## At2g35410, Putative chloroplast RNA binding protein in Arabidopsis thaliana

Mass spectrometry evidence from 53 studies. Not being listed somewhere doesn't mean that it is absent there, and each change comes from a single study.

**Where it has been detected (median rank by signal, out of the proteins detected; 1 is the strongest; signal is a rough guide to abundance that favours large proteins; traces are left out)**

  shoot; no. 340 of 3700 (5 studies, 200 to 1600)
  rosette; no. 500 of 3100 (4 studies, 320 to 530)
  leaf; no. 430 of 2100 (15 studies, middle half 290 to 590)
  whole plant; no. 710 of 4800 (4 studies, 360 to 1400)
  seedling (Arabidopsis thaliana with Actinacidiphila cocklensis); no. 570 of 2400 (1 study)
  seedling (Arabidopsis thaliana with Actinacidiphila bryophytorum); no. 570 of 2400 (1 study)
  seedling; no. 920 of 4000 (17 studies, middle half 610 to 1400)
  leaf epidermis (Arabidopsis thaliana with Fusarium graminearum); no. 1100 of 3600 (1 study)
  leaf epidermis; no. 1100 of 3700 (1 study)
  seed; no. 2500 of 7800 (1 study)
  mature pollen; no. 1900 of 3700 (1 study)

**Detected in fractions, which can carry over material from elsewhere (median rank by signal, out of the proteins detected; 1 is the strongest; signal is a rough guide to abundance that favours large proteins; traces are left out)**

  leaf, cell wall; no. 470 of 2300 (1 study)
  shoot, thylakoids; no. 660 of 2600 (1 study)
  leaf, thylakoid membranes; no. 610 of 2000 (1 study)
  seed, monosomes; no. 1500 of 6300 (1 study)

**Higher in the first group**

  seeds of Arabidopsis thaliana Col-0 | 72 h vs 48 h after imbibition | 4× (n=3)
  whole seedlings of Arabidopsis thaliana Col-0 grown 3 days in the dark | 24 h white light vs 0 h (etiolated) | 2.1× (n=3)
  whole seedlings of Arabidopsis thaliana Col-0 grown 3 days in the dark | 48 h white light vs 0 h (etiolated) | 2.7× (n=3)
  whole seedlings of Arabidopsis thaliana Col-0 grown 3 days in the dark | 72 h white light vs 0 h (etiolated) | 3.1× (n=3)
  whole seedlings of Arabidopsis thaliana Col-0 grown 3 days in the dark | 96 h white light vs 0 h (etiolated) | 2.8× (n=3)
  3-day-old Arabidopsis thaliana seedlings | bpg2-2 mutant vs wild type | 1.5× (n=3)
  3-day-old Arabidopsis thaliana seedlings | heterozygous uS10c deletion vs wild type | 1.6× (n=3)

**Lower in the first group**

  seedlings of Arabidopsis thaliana Col-0 | 150 mM NaCl for 2 days vs untreated, in Col-0 | 1.8× (n=3)
  6-day-old Arabidopsis thaliana Col-0 seedlings | lincomycin vs untreated, in Col-0 | 4.3× (n=3)
  6-day-old Arabidopsis thaliana gun1-102 mutant seedlings | lincomycin vs untreated, in gun1-102 mutant | 4.3× (n=3)
  shoots of 14-day-old Arabidopsis thaliana seedlings grown on MS Gelzan plates | proUBQ10::sfGFP-MfnG (OMY-producing) vs wild type | 1.6× (n=3)
  Arabidopsis thaliana Col-0 plants | nitrogen starvation vs control with nitrogen | 4.6× (n=4)
  Arabidopsis thaliana plants | nitrogen starvation vs control with nitrogen, in atg5 knockout | 6.2× (n=4)
  Arabidopsis thaliana plants | nitrogen starvation vs control with nitrogen, in atg7 knockout | 3.9× (n=4)
  Arabidopsis thaliana plants | nitrogen starvation vs control with nitrogen, in atg8 nine-gene mutant | 4× (n=4)

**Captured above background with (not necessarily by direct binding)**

  pull-downs with beads from nucleoplasmic protein extract of Arabidopsis thaliana | AtGRP7 RNA-bait pull-down vs empty beads | 7.3× (n=4)
  streptavidin bead pull-downs of nucleoplasmic extracts from aerial parts of 14-day-old Arabidopsis thaliana Col-0 plants | pri-miR159a stem-loop RNA pull-down vs empty beads | 42× (n=4)